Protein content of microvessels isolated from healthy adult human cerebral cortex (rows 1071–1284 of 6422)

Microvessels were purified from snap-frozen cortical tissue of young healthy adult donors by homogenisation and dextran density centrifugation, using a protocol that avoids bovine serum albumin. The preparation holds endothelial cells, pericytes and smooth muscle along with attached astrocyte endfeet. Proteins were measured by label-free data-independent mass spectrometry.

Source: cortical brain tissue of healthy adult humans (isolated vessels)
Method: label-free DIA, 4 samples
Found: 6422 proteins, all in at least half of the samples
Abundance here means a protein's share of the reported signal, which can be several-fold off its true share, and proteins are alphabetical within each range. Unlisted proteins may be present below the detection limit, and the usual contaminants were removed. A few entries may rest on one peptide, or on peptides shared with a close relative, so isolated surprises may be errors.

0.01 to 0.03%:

| Gene | Protein name |
| --- | --- |
| ABAT | 4-aminobutyrate aminotransferase, mitochondrial |
| ABCB11 | Bile salt export pump |
| ABCB4 | Phosphatidylcholine translocator ABCB4 |
| ACAA1 | 3-ketoacyl-CoA thiolase, peroxisomal |
| ACE | Angiotensin-converting enzyme |
| ACTBL2 | Beta-actin-like protein 2 |
| ACTR1B | Beta-centractin |
| ADPGK | ADP-dependent glucokinase |
| AGK | Acylglycerol kinase, mitochondrial |
| AHCYL1 | S-adenosylhomocysteine hydrolase-like protein 1 |
| AHCYL2 | Adenosylhomocysteinase 3 |
| AKR1B1 | Aldo-keto reductase family 1 member B1 |
| AKR7A2 | Aflatoxin B1 aldehyde reductase member 2 |
| ANO6 | Anoctamin-6 |
| AP2S1 | AP-2 complex subunit sigma |
| APOO | MICOS complex subunit MIC26 |
| APPL1 | DCC-interacting protein 13-alpha |
| ARG1 | Arginase-1 |
| ARPC2 | Actin-related protein 2/3 complex subunit 2 |
| ARPC4 | Actin-related protein 2/3 complex subunit 4 |
| ATAD3A | ATPase family AAA domain-containing protein 3A |
| ATP11C | Phospholipid-transporting ATPase IG |
| ATP5MF | ATP synthase F(0) complex subunit f, mitochondrial |
| ATP6V1C1 | V-type proton ATPase subunit C 1 |
| ATP9A | Probable phospholipid-transporting ATPase IIA |
| BCAP29 | B-cell receptor-associated protein 29 |
| BCLAF1 | Bcl-2-associated transcription factor 1 |
| BST1 | ADP-ribosyl cyclase/cyclic ADP-ribose hydrolase 2 |
| CADM2 | Cell adhesion molecule 2 |
| CALU | Calumenin |
| CAPN2 | Calpain-2 catalytic subunit |
| CD2BP2 | CD2 antigen cytoplasmic tail-binding protein 2 |
| CD58 | Lymphocyte function-associated antigen 3 |
| CD82 | CD82 antigen |
| CDIPT | CDP-diacylglycerol--inositol 3-phosphatidyltransferase |
| CEND1 | Cell cycle exit and neuronal differentiation protein 1 |
| CERS2 | Ceramide synthase 2 |
| CHERP | Calcium homeostasis endoplasmic reticulum protein |
| CLDN11 | Claudin-11 |
| COL4A5 | Collagen alpha-5(IV) chain |
| COPB2 | Coatomer subunit beta' |
| COPG1 | Coatomer subunit gamma-1 |
| CPNE5 | Copine-5 |
| CRAT | Carnitine O-acetyltransferase |
| CSNK2A2 | Casein kinase II subunit alpha' |
| CSRP1 | Cysteine and glycine-rich protein 1 |
| DDAH1 | N(G),N(G)-dimethylarginine dimethylaminohydrolase 1 |
| DDX46 | Probable ATP-dependent RNA helicase DDX46 |
| DHRS1 | Dehydrogenase/reductase SDR family member 1 |
| DNM1L | Dynamin-1-like protein |
| DNM3 | Dynamin-3 |
| DOCK9 | Dedicator of cytokinesis protein 9 |
| DPAGT1 | UDP-N-acetylglucosamine--dolichyl-phosphate N-acetylglucosaminephosphotransferase |
| DZIP1 | Cilium assembly protein DZIP1 |
| EEF1B2 | Elongation factor 1-beta |
| EIF4B | Eukaryotic translation initiation factor 4B |
| ELANE | Neutrophil elastase |
| EMC3 | ER membrane protein complex subunit 3 |
| EML5 | Echinoderm microtubule-associated protein-like 5 |
| ENPEP | Glutamyl aminopeptidase |
| EOGT | EGF domain-specific O-linked N-acetylglucosamine transferase |
| EPB41L1 | Band 4.1-like protein 1 |
| EPDR1 | Mammalian ependymin-related protein 1 |
| EPRS1 | Bifunctional glutamate/proline--tRNA ligase |
| ERH | Enhancer of rudimentary homolog |
| ETFDH | Electron transfer flavoprotein-ubiquinone oxidoreductase, mitochondrial |
| FAM169A | Soluble lamin-associated protein of 75 kDa |
| FKBP1A | Peptidyl-prolyl cis-trans isomerase FKBP1A |
| FKBP9 | Peptidyl-prolyl cis-trans isomerase FKBP9 |
| FLOT2 | Flotillin-2 |
| FTL | Ferritin light chain |
| GCN1 | Stalled ribosome sensor GCN1 |
| GLO1 | Lactoylglutathione lyase |
| GLYR1 | Cytokine-like nuclear factor N-PAC |
| GOLM2 | Protein GOLM2 |
| GOT1 | Aspartate aminotransferase, cytoplasmic |
| GPAA1 | GPI-anchor transamidase component GPAA1 |
| GSR | Glutathione reductase, mitochondrial |
| GSTK1 | Glutathione S-transferase kappa 1 |
| H1-4 | Histone H1.4 |
| HIBCH | 3-hydroxyisobutyryl-CoA hydrolase, mitochondrial |
| HIP1 | Huntingtin-interacting protein 1 |
| HNRNPA0 | Heterogeneous nuclear ribonucleoprotein A0 |
| HNRNPAB | Heterogeneous nuclear ribonucleoprotein A/B |
| HSPA4 | Heat shock 70 kDa protein 4 |
| ICAM2 | Intercellular adhesion molecule 2 |
| IDH1 | Isocitrate dehydrogenase [NADP] cytoplasmic |
| IFITM3 | Interferon-induced transmembrane protein 3 |
| IGHG3 | Immunoglobulin heavy constant gamma 3 |
| ITGB4 | Integrin beta-4 |
| ITPR1 | Inositol 1,4,5-trisphosphate-gated calcium channel ITPR1 |
| IVD | Isovaleryl-CoA dehydrogenase, mitochondrial |
| JUP | Junction plakoglobin |
| KANK2 | KN motif and ankyrin repeat domain-containing protein 2 |
| LAMTOR3 | Ragulator complex protein LAMTOR3 |
| LGALS3 | Galectin-3 |
| LMF2 | Lipase maturation factor 2 |
| LMOD1 | Leiomodin-1 |
| LONP1 | Lon protease homolog, mitochondrial |
| LPCAT3 | Lysophospholipid acyltransferase 5 |
| MAP4 | Microtubule-associated protein 4 |
| MARCKSL1 | MARCKS-related protein |
| ME3 | NADP-dependent malic enzyme, mitochondrial |
| MRGPRF | Mas-related G-protein coupled receptor member F |
| NAP1L1 | Nucleosome assembly protein 1-like 1 |
| NAPB | Beta-soluble NSF attachment protein |
| NAPG | Gamma-soluble NSF attachment protein |
| NCDN | Neurochondrin |
| NDRG1 | Protein NDRG1 |
| NDUFA4L2 | NADH dehydrogenase [ubiquinone] 1 alpha subcomplex subunit 4-like 2 |
| NDUFA6 | NADH dehydrogenase [ubiquinone] 1 alpha subcomplex subunit 6 |
| NDUFS8 | NADH dehydrogenase [ubiquinone] iron-sulfur protein 8, mitochondrial |
| NEFH | Neurofilament heavy polypeptide |
| NEGR1 | Neuronal growth regulator 1 |
| NFASC | Neurofascin |
| NOLC1 | Nucleolar and coiled-body phosphoprotein 1 |
| NONO | Non-POU domain-containing octamer-binding protein |
| NPEPPS | Puromycin-sensitive aminopeptidase |
| NT5E | 5'-nucleotidase |
| NUCB1 | Nucleobindin-1 |
| NUCB2 | Nucleobindin-2 |
| NUP107 | Nuclear pore complex protein Nup107 |
| NUP85 | Nuclear pore complex protein Nup85 |
| NUP88 | Nuclear pore complex protein Nup88 |
| NUP98 | Nuclear pore complex protein Nup98-Nup96 |
| OPCML | Opioid-binding protein/cell adhesion molecule |
| P4HA1 | Prolyl 4-hydroxylase subunit alpha-1 |
| PABPC1 | Polyadenylate-binding protein 1 |
| PABPN1 | Polyadenylate-binding protein 2 |
| PAFAH1B2 | Platelet-activating factor acetylhydrolase IB subunit alpha2 |
| PAICS | Bifunctional phosphoribosylaminoimidazole carboxylase/phosphoribosylaminoimidazole succinocarboxamide synthetase |
| PCMT1 | Protein-L-isoaspartate(D-aspartate) O-methyltransferase |
| PCYOX1L | Prenylcysteine oxidase 1-like |
| PEPD | Xaa-Pro dipeptidase |
| PFKL | ATP-dependent 6-phosphofructokinase, liver type |
| PFN1 | Profilin-1 |
| PGD | 6-phosphogluconate dehydrogenase, decarboxylating |
| PIGK | GPI-anchor transamidase |
| PIGT | GPI-anchor transamidase component PIGT |
| PIP4K2A | Phosphatidylinositol 5-phosphate 4-kinase type-2 alpha |
| PLSCR1 | Phospholipid scramblase 1 |
| POGLUT3 | Protein O-glucosyltransferase 3 |
| POR | NADPH--cytochrome P450 reductase |
| PPIF | Peptidyl-prolyl cis-trans isomerase F, mitochondrial |
| PPP1CB | Serine/threonine-protein phosphatase PP1-beta catalytic subunit |
| PPP1CC | Serine/threonine-protein phosphatase PP1-gamma catalytic subunit |
| PRAF2 | PRA1 family protein 2 |
| PROCR | Endothelial protein C receptor |
| PRPF6 | Pre-mRNA-processing factor 6 |
| PRRC1 | Protein PRRC1 |
| PSIP1 | PC4 and SFRS1-interacting protein |
| PSMD1 | 26S proteasome non-ATPase regulatory subunit 1 |
| PSMD13 | 26S proteasome non-ATPase regulatory subunit 13 |
| PSMD14 | 26S proteasome non-ATPase regulatory subunit 14 |
| PSMD3 | 26S proteasome non-ATPase regulatory subunit 3 |
| PTGES2 | Prostaglandin E synthase 2 |
| PTGR3 | Prostaglandin reductase 3 |
| PTPRA | Receptor-type tyrosine-protein phosphatase alpha |
| RAB21 | Ras-related protein Rab-21 |
| RAE1 | mRNA export factor RAE1 |
| RBM8A | RNA-binding protein 8A |
| RFTN1 | Raftlin |
| RHAG | Ammonium transporter Rh type A |
| RP2 | Protein XRP2 |
| RPL10 | Large ribosomal subunit protein uL16 |
| RPL15 | Large ribosomal subunit protein eL15 |
| RPL17 | Large ribosomal subunit protein uL22 |
| RPL18A | Large ribosomal subunit protein eL20 |
| RPL23A | Large ribosomal subunit protein uL23 |
| RPS10 | Small ribosomal subunit protein eS10 |
| RPS17 | Small ribosomal subunit protein eS17 |
| RPS6 | Small ribosomal subunit protein eS6 |
| RTCB | RNA-splicing ligase RtcB homolog |
| S100A13 | Protein S100-A13 |
| SEC62 | Translocation protein SEC62 |
| SEL1L | Protein sel-1 homolog 1 |
| SEPTIN3 | Neuronal-specific septin-3 |
| SEPTIN9 | Septin-9 |
| SERPINE2 | Glia-derived nexin |
| SF3A1 | Splicing factor 3A subunit 1 |
| SF3A2 | Splicing factor 3A subunit 2 |
| SIGMAR1 | Sigma non-opioid intracellular receptor 1 |
| SLC17A7 | Vesicular glutamate transporter 1 |
| SLC25A20 | Mitochondrial carnitine/acylcarnitine carrier protein |
| SLC29A1 | Equilibrative nucleoside transporter 1 |
| SLC41A3 | Solute carrier family 41 member 3 |
| SLC9A1 | Sodium/hydrogen exchanger 1 |
| SNAP25 | Synaptosomal-associated protein 25 |
| SNAP91 | Clathrin coat assembly protein AP180 |
| SNRNP40 | U5 small nuclear ribonucleoprotein 40 kDa protein |
| SNRPGP15/SNRPG | Putative small nuclear ribonucleoprotein G-like protein 15 |
| SNU13 | NHP2-like protein 1 |
| SRC | Proto-oncogene tyrosine-protein kinase Src |
| SRPRA | Signal recognition particle receptor subunit alpha |
| SRSF5 | Serine/arginine-rich splicing factor 5 |
| ST13 | Hsc70-interacting protein |
| STIM1 | Stromal interaction molecule 1 |
| STX4 | Syntaxin-4 |
| SYNJ1 | Synaptojanin-1 |
| TARDBP | TAR DNA-binding protein 43 |
| TIMM44 | Mitochondrial import inner membrane translocase subunit TIM44 |
| TMCO1 | Calcium load-activated calcium channel |
| TNS2 | Tensin-2 |
| TOP1 | DNA topoisomerase 1 |
| TOP2B | DNA topoisomerase 2-beta |
| TPM3 | Tropomyosin alpha-3 chain |
| TPR | Nucleoprotein TPR |
| TUBB6 | Tubulin beta-6 chain |
| U2SURP | U2 snRNP-associated SURP motif-containing protein |
| UBE2N | Ubiquitin-conjugating enzyme E2 N |
| UBE2V1 | Ubiquitin-conjugating enzyme E2 variant 1 |
| UBTF | Nucleolar transcription factor 1 |
| UQCRQ | Cytochrome b-c1 complex subunit 8 |
| ZFR | Zinc finger RNA-binding protein |